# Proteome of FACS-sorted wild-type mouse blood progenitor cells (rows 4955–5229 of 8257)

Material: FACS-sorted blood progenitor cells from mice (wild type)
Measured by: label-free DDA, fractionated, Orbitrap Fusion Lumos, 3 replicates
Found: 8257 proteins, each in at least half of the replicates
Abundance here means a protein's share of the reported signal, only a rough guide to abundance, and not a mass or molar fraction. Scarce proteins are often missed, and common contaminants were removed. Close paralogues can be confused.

Peroxisomal leader peptide-processing protease (Tysnd1): 11 ppm
Nonsense-mediated mRNA decay factor SMG9 (Smg9): 11 ppm
m7GpppN-mRNA hydrolase (Dcp2): 11 ppm
Phospholipid-transporting ATPase IA (Atp8a1): 11 ppm
Cytochrome b5 reductase 4 (Cyb5r4): 10 ppm
Type 2 phosphatidylinositol 4,5-bisphosphate 4-phosphatase (Pip4p2): 10 ppm
Single-stranded DNA-binding protein 2 (Ssbp2): 10 ppm
40S ribosomal protein S4 (Rps4l): 10 ppm
Protein-glutamine gamma-glutamyltransferase 2 (Tgm2): 10 ppm
Insulin-like growth factor-binding protein 2 (Igfbp2): 10 ppm
Glutathione S-transferase theta-2 (Gstt2): 10 ppm
Zinc finger protein with KRAB and SCAN domains 3 (Zkscan3): 10 ppm
Very long chain fatty acid elongase 1 (Elovl1): 10 ppm
G-protein-signaling modulator 3 (Gpsm3): 10 ppm
Zinc finger protein RFP (Trim27): 10 ppm
Neutral cholesterol ester hydrolase 1 (Nceh1): 10 ppm
Cation-independent mannose-6-phosphate receptor (Igf2r): 10 ppm
Receptor-type tyrosine-protein phosphatase eta (Ptprj): 10 ppm
Ran guanine nucleotide release factor (Rangrf): 10 ppm
Jouberin (Ahi1): 10 ppm
Cytochrome c oxidase subunit 4 isoform 2, mitochondrial (Cox4i2): 10 ppm
E3 ubiquitin-protein ligase RNF169 (Rnf169): 10 ppm
IQ motif and SEC7 domain-containing protein 1 (Iqsec1): 10 ppm
Dehydrogenase/reductase SDR family member 7B (Dhrs7b): 10 ppm
F-BAR domain only protein 2 (Fcho2): 10 ppm
Rab-like protein 3 (Rabl3): 10 ppm
2-5A-dependent ribonuclease (Rnasel): 10 ppm
Glutamyl-tRNA(Gln) amidotransferase subunit B, mitochondrial (Gatb): 10 ppm
Multiple coagulation factor deficiency protein 2 homolog (Mcfd2): 10 ppm
Transmembrane 7 superfamily member 3 (Tm7sf3): 10 ppm
LIM domain kinase 1 (Limk1): 10 ppm
Mitogen-activated protein kinase kinase kinase kinase 2 (Map4k2): 10 ppm
Serine/threonine-protein kinase PAK 4 (Pak4): 10 ppm
Carnitine O-palmitoyltransferase 1, liver isoform (Cpt1a): 10 ppm
SNARE-associated protein Snapin (Snapin): 10 ppm
ATP synthase mitochondrial F1 complex assembly factor 2 (Atpaf2): 10 ppm
UPF0696 protein C11orf68 homolog (Bles03): 10 ppm
E3 ubiquitin-protein ligase MARCHF5 (Marchf5): 10 ppm
Katanin p60 ATPase-containing subunit A1 (Katna1): 10 ppm
SEC24 homolog D, COPII coat complex component (Sec24d): 10 ppm
B-cell lymphoma/leukemia 10 (Bcl10): 10 ppm
Phosphatidylinositol-3,5-bisphosphate 3-phosphatase MTMR2 (Mtmr2): 10 ppm
Ras association domain-containing protein 4 (Rassf4): 10 ppm
Phosphatidylcholine transfer protein (Pctp): 10 ppm
Transcription initiation factor TFIID subunit 8 (Taf8): 10 ppm
Probable ATP-dependent RNA helicase DDX28 (Ddx28): 10 ppm
Galactose-1-phosphate uridylyltransferase (Galt): 10 ppm
Phosducin-like protein (Pdcl): 10 ppm
AF4/FMR2 family member 4 (Aff4): 10 ppm
DNA-directed RNA polymerase III subunit RPC8 (Polr3h): 10 ppm
Small ribosomal subunit protein uS12m (Mrps12): 10 ppm
E3 ubiquitin-protein ligase UBR3 (Ubr3): 10 ppm
OCIA domain-containing protein 2 (Ociad2): 10 ppm
Mitochondrial import inner membrane translocase subunit Tim17-A (Timm17a): 10 ppm
Conserved oligomeric Golgi complex subunit 8 (Cog8): 10 ppm
MOB kinase activator 3A (Mob3a): 10 ppm
Cathelicidin antimicrobial peptide (Camp): 10 ppm
E3 ubiquitin-protein ligase RING1 (Ring1): 10 ppm
EKC/KEOPS complex subunit Tprkb (Tprkb): 10 ppm
Nucleoside diphosphate kinase 3 (Nme3): 10 ppm
tRNA (cytosine(72)-C(5))-methyltransferase NSUN6 (Nsun6): 10 ppm
Nucleolus and neural progenitor protein (Nepro): 10 ppm
Mothers against decapentaplegic homolog 5 (Smad5): 10 ppm
GDP-fucose protein O-fucosyltransferase 2 (Pofut2): 10 ppm
RING1 and YY1-binding protein (Rybp): 10 ppm
5-cytosine rRNA methyltransferase NSUN4 (Nsun4): 10 ppm
Zinc finger protein 646 (Zfp646): 10 ppm
E3 ubiquitin-protein ligase DZIP3 (Dzip3): 10 ppm
Cyclin-L1 (Ccnl1): 10 ppm
Nurim (Nrm): 10 ppm
Rho GTPase-activating protein 6 (Arhgap6): 10 ppm
Charged multivesicular body protein 2a (Chmp2a): 10 ppm
Histone-lysine N-methyltransferase EZH1 (Ezh1): 10 ppm
Heat shock-related 70 kDa protein 2 (Hspa2): 10 ppm
Dynamin-3 (Dnm3): 10 ppm
GA-binding protein subunit beta-2 (Gabpb2): 10 ppm
E3 ubiquitin-protein ligase makorin-2 (Mkrn2): 10 ppm
SAGA-associated factor 29 (Sgf29): 10 ppm
Disks large-associated protein 4 (Dlgap4): 10 ppm
Acyl-coenzyme A thioesterase 11 (Acot11): 10 ppm
Phosphorylase b kinase regulatory subunit beta (Phkb): 10 ppm
U6 snRNA (guanine-N(2))-methyltransferase THUMPD2 (Thumpd2): 10 ppm
Monocarboxylate transporter 4 (Slc16a3): 10 ppm
Uroporphyrinogen-III synthase (Uros): 10 ppm
Selenocysteine insertion sequence-binding protein 2 (Secisbp2): 10 ppm
Cell cycle checkpoint protein RAD17 (Rad17): 10 ppm
Attractin (Atrn): 10 ppm
Rearranged L-myc fusion sequence (Rlf): 10 ppm
MICOS complex subunit MIC13 (Micos13): 10 ppm
CREB-regulated transcription coactivator 3 (Crtc3): 10 ppm
Protein phosphatase Slingshot homolog 2 (Ssh2): 10 ppm
RING-box protein 2 (Rnf7): 10 ppm
Sideroflexin-3 (Sfxn3): 10 ppm
Peroxisomal ATPase PEX6 (Pex6): 10 ppm
Ras-related protein Rab-3D (Rab3d): 10 ppm
Elongator complex protein 5 (Elp5): 10 ppm
REST corepressor 2 (Rcor2): 10 ppm
Signal-induced proliferation-associated 1-like protein 3 (Sipa1l3): 9.9 ppm
Drebrin (Dbn1): 9.9 ppm
RNA exonuclease 1 homolog (Rexo1): 9.9 ppm
Inhibitor of growth protein 1 (Ing1): 9.9 ppm
Serine/threonine-protein kinase haspin (Haspin): 9.9 ppm
Centromere protein K (Cenpk): 9.9 ppm
Cryptochrome-1 (Cry1): 9.9 ppm
Zinc finger and BTB domain-containing protein 7A (Zbtb7a): 9.9 ppm
Carboxypeptidase D (Cpd): 9.9 ppm
Myocyte-specific enhancer factor 2D (Mef2d): 9.9 ppm
Lysine-specific demethylase 5B (Kdm5b): 9.9 ppm
Ankyrin repeat domain-containing protein 11 (Ankrd11): 9.8 ppm
BET1 homolog (Bet1): 9.8 ppm
FAD-dependent oxidoreductase domain-containing protein 1 (Foxred1): 9.8 ppm
Cytochrome c oxidase assembly factor 5 (Coa5): 9.8 ppm
Mitochondrial ribonuclease P catalytic subunit (Prorp): 9.8 ppm
Iron-responsive element-binding protein 2 (Ireb2): 9.8 ppm
Spindle and centriole-associated protein 1 (Spice1): 9.8 ppm
Cytochrome b-245 light chain (Cyba): 9.8 ppm
Methionine-R-sulfoxide reductase B2, mitochondrial (Msrb2): 9.8 ppm
Cytosolic iron-sulfur assembly component 2A (Ciao2a): 9.8 ppm
Ubiquinol-cytochrome c reductase complex assembly factor 5 (Uqcc5): 9.8 ppm
Calcium uptake protein 2, mitochondrial (Micu2): 9.8 ppm
Nuclear receptor subfamily 2 group C member 1 (Nr2c1): 9.8 ppm
Nucleolar protein 12 (Nol12): 9.8 ppm
N-lysine methyltransferase SETD6 (Setd6): 9.8 ppm
Guanine nucleotide exchange factor VAV2 (Vav2): 9.8 ppm
OTU domain-containing protein 7B (Otud7b): 9.8 ppm
Histidine decarboxylase (Hdc): 9.8 ppm
Inactive tyrosine-protein kinase PEAK1 (Peak1): 9.8 ppm
Oxysterol-binding protein (Osbpl7): 9.7 ppm
Protein TASOR 2 (Tasor2): 9.7 ppm
Tyrosine-protein kinase ABL1 (Abl1): 9.7 ppm
Protein SCO2 homolog, mitochondrial (Sco2): 9.7 ppm
SKA complex subunit 1 (Ska1): 9.7 ppm
Tetratricopeptide repeat protein 7A (Ttc7a): 9.7 ppm
Histidine protein methyltransferase 1 homolog (Mettl18): 9.7 ppm
Protein RUFY3 (Rufy3): 9.7 ppm
Guanine nucleotide exchange factor MSS4 (Rabif): 9.6 ppm
Regulator of microtubule dynamics protein 1 (Rmdn1): 9.6 ppm
Diablo IAP-binding mitochondrial protein (Diablo): 9.6 ppm
FMR1-interacting protein NUFIP1 (Nufip1): 9.6 ppm
Large ribosomal subunit protein mL54 (Mrpl54): 9.6 ppm
Intraflagellar transport protein 140 homolog (Ift140): 9.6 ppm
Serine/threonine-protein kinase tousled-like 1 (Tlk1): 9.6 ppm
Cdc42-interacting protein 4 (Trip10): 9.6 ppm
BLOC-2 complex member HPS5 (Hps5): 9.6 ppm
Gem-associated protein 7 (Gemin7): 9.6 ppm
Phosphatidylinositol 4,5-bisphosphate 3-kinase catalytic subunit alpha isoform (Pik3ca): 9.6 ppm
Protein KHNYN (Khnyn): 9.6 ppm
DENN domain-containing protein 4B (Dennd4b): 9.6 ppm
La ribonucleoprotein 1B (Larp1b): 9.6 ppm
Dual specificity protein phosphatase 3 (Dusp3): 9.6 ppm
L-aminoadipate-semialdehyde dehydrogenase-phosphopantetheinyl transferase (Aasdhppt): 9.6 ppm
AarF domain-containing protein kinase 1 (Adck1): 9.6 ppm
VCP nuclear cofactor family member 1 (Vcf1): 9.6 ppm
PDZ and LIM domain protein 2 (Pdlim2): 9.5 ppm
Serine/threonine-protein kinase Sgk3 (Sgk3): 9.5 ppm
Regulator of MON1-CCZ1 complex (Rmc1): 9.5 ppm
Coiled-coil domain-containing protein 117 (Ccdc117): 9.5 ppm
Microtubule-associated serine/threonine-protein kinase 4 (Mast4): 9.5 ppm
Splicing factor, arginine/serine-rich 18 (Pnisr): 9.5 ppm
BRCA1-associated RING domain protein 1 (Bard1): 9.5 ppm
Nuclear receptor 2C2-associated protein (Nr2c2ap): 9.5 ppm
Autophagy protein 5 (Atg5): 9.5 ppm
Kelch repeat and BTB (POZ) domain containing 7 (Kbtbd7): 9.5 ppm
Docking protein 2 (Dok2): 9.5 ppm
Monocarboxylate transporter 10 (Slc16a10): 9.5 ppm
Serine/threonine-protein phosphatase CPPED1 (Cpped1): 9.5 ppm
UPF0729 protein C18orf32 homolog (Q91WE4): 9.5 ppm
Ras-related protein Rab-4A (Rab4a): 9.5 ppm
Coiled-coil-helix-coiled-coil-helix domain-containing protein 5 (Chchd5): 9.4 ppm
Triple functional domain protein (Trio): 9.4 ppm
Zinc finger MYND domain-containing protein 11 (Zmynd11): 9.4 ppm
E3 ubiquitin-protein ligase TRIM65 (Trim65): 9.4 ppm
Protein unc-119 homolog B (Unc119b): 9.4 ppm
Geranylgeranyl transferase type-2 subunit beta (Rabggtb): 9.4 ppm
Zinc finger protein 655 (Znf655): 9.4 ppm
Microtubule organization protein AKNA (Akna): 9.4 ppm
Lysosome membrane protein 2 (Scarb2): 9.4 ppm
Peregrin (Brpf1): 9.4 ppm
Neudesin (Nenf): 9.4 ppm
Sororin (Cdca5): 9.4 ppm
Protein aurora borealis (Bora): 9.4 ppm
Zinc finger protein 131 (Znf131): 9.4 ppm
Cytosolic endo-beta-N-acetylglucosaminidase (Engase): 9.4 ppm
AP-5 complex subunit zeta-1 (Ap5z1): 9.4 ppm
TatD DNase domain containing 2 (Tatdn2): 9.4 ppm
RNA-binding protein 43 (Rbm43): 9.4 ppm
Zinc finger protein 346 (Znf346): 9.3 ppm
Ral GTPase-activating protein subunit alpha-1 (Ralgapa1): 9.3 ppm
DNA repair and recombination protein RAD54-like (Rad54l): 9.3 ppm
Mediator of RNA polymerase II transcription subunit 11 (Med11): 9.3 ppm
40-kDa huntingtin-associated protein (F8a1): 9.3 ppm
DNA-binding protein RFX7 (Rfx7): 9.3 ppm
Ubiquitin-conjugating enzyme E2 T (Ube2t): 9.3 ppm
Beta-1,4-galactosyltransferase 1 (B4galt1): 9.3 ppm
Asparaginyl-tRNA synthetase (Nars2): 9.3 ppm
Uveal autoantigen with coiled-coil domains and ankyrin repeats (Uaca): 9.3 ppm
Transforming growth factor beta activator LRRC33 (Nrros): 9.3 ppm
Cytochrome c oxidase subunit 1 (Mtco1): 9.3 ppm
ADP-ribosylation factor GTPase-activating protein 3 (Arfgap3): 9.3 ppm
RalA-binding protein 1 (Ralbp1): 9.3 ppm
G2 and S phase-expressed protein 1 (Gtse1): 9.3 ppm
MICOS complex subunit Mic10 (Micos10): 9.3 ppm
Coiled-coil domain-containing protein 167 (Ccdc167): 9.3 ppm
Antigen peptide transporter 1 (Tap1): 9.2 ppm
Transmembrane protein 131 (Tmem131): 9.2 ppm
Mitochondrial genome maintenance exonuclease 1 (Mgme1): 9.2 ppm
Mediator of RNA polymerase II transcription subunit 13 (Med13): 9.2 ppm
Probable ATP-dependent RNA helicase DHX34 (Dhx34): 9.2 ppm
Trafficking protein particle complex subunit 9 (Trappc9): 9.2 ppm
Vacuolar protein sorting-associated protein 8 homolog (Vps8): 9.2 ppm
Tetratricopeptide repeat domain 13 (Ttc13): 9.2 ppm
DDB1- and CUL4-associated factor 5 (Dcaf5): 9.2 ppm
Zinc finger protein 160 (Zfp160): 9.2 ppm
DNA topoisomerase 3-alpha (Top3a): 9.2 ppm
Unconventional myosin-Ib (Myo1b): 9.2 ppm
Calcium uptake protein 1, mitochondrial (Micu1): 9.2 ppm
Pre-B-cell leukemia transcription factor 1 (Pbx1): 9.1 ppm
Actin-related protein 6 (Actr6): 9.1 ppm
Interferon-activable protein 204 (Ifi204): 9.1 ppm
Centrosomal P4.1-associated protein (Cpap): 9.1 ppm
Deoxynucleotidyltransferase terminal-interacting protein 1 (Dnttip1): 9.1 ppm
ATP synthase mitochondrial F1 complex assembly factor 1 (Atpaf1): 9.1 ppm
Polypyrimidine tract-binding protein 2 (Ptbp2): 9.1 ppm
Dystroglycan 1 (Dag1): 9.1 ppm
Kelch-like protein 6 (Klhl6): 9.1 ppm
Transcriptional regulator Kaiso (Zbtb33): 9.1 ppm
DnaJ homolog subfamily C member 24 (Dnajc24): 9.1 ppm
Rho GTPase-activating protein 10 (Arhgap10): 9.1 ppm
Rho-related GTP-binding protein RhoB (Rhob): 9.1 ppm
Cytochrome c oxidase assembly factor 4 homolog, mitochondrial (COA4): 9.1 ppm
LETM1 domain-containing protein 1 (Letmd1): 9.1 ppm
Metal transporter CNNM4 (Cnnm4): 9 ppm
Solute carrier family 2, facilitated glucose transporter member 1 (Slc2a1): 9 ppm
Endoplasmic reticulum-Golgi intermediate compartment protein 2 (Ergic2): 9 ppm
Zinc finger TRAF-type-containing protein 1 (Zftraf1): 9 ppm
NADH dehydrogenase (ubiquinone) complex I, assembly factor 6 (Ndufaf6): 9 ppm
Migration and invasion enhancer 1 (Mien1): 9 ppm
Protein FRA10AC1 homolog (Fra10ac1): 9 ppm
Endoplasmic reticulum mannosyl-oligosaccharide 1,2-alpha-mannosidase (Man1b1): 9 ppm
Protein FAM117A (Fam117a): 9 ppm
Transcription factor IIIB 90 kDa subunit (Brf1): 9 ppm
COX assembly mitochondrial protein homolog (Cmc1): 9 ppm
N-alpha-acetyltransferase 38, NatC auxiliary subunit (Naa38): 9 ppm
Ferric-chelate reductase 1 (FRRS1): 9 ppm
PX domain-containing protein kinase-like protein (Pxk): 9 ppm
Zinc finger protein 219 (Znf219): 9 ppm
GTPase IMAP family member 1 (Gimap1): 8.9 ppm
Phenylalanine--tRNA ligase, mitochondrial (Fars2): 8.9 ppm
PLAGL2 (Plagl2): 8.9 ppm
FERM domain-containing protein 4A (Frmd4a): 8.9 ppm
GATOR2 complex protein WDR24 (Wdr24): 8.9 ppm
Probable cysteine--tRNA ligase, mitochondrial (Cars2): 8.9 ppm
D-dopachrome decarboxylase (Ddt): 8.9 ppm
DCN1-like protein 2 (Dcun1d2): 8.9 ppm
Tyrosine-protein kinase Fyn (Fyn): 8.9 ppm
Vesicle-associated membrane protein 4 (Vamp4): 8.9 ppm
Thioredoxin domain-containing protein 15 (Txndc15): 8.9 ppm
AT-rich interactive domain-containing protein 3B (Arid3b): 8.9 ppm
Interferon gamma receptor 1 (Ifngr1): 8.9 ppm
Nucleoporin NUP42 (Nup42): 8.9 ppm
Mediator of RNA polymerase II transcription subunit 21 (Med21): 8.8 ppm
Calcium-binding and coiled-coil domain-containing protein 1 (Calcoco1): 8.8 ppm
Ubiquitin-associated domain-containing protein 1 (Ubac1): 8.8 ppm
Multivesicular body subunit 12A (Mvb12a): 8.8 ppm
Rabenosyn-5 (Rbsn): 8.8 ppm
Protein MIS12 homolog (Mis12): 8.8 ppm
E3 ubiquitin-protein ligase RNF216 (Rnf216): 8.8 ppm
Poly(A) RNA polymerase GLD2 (Tent2): 8.8 ppm
Nuclear factor of activated T-cells, cytoplasmic 3 (Nfatc3): 8.8 ppm
Cytochrome c oxidase assembly factor 6 homolog (Coa6): 8.8 ppm
Cysteine-rich PDZ-binding protein (Cript): 8.8 ppm
ATP synthase F(0) complex subunit a (Mtatp6): 8.8 ppm
Coiled-coil domain-containing protein 134 (Ccdc134): 8.8 ppm
Capping protein, Arp2/3 and myosin-I linker protein 2 (Carmil2): 8.8 ppm
Transcription initiation factor TFIID subunit 12 (Taf12): 8.8 ppm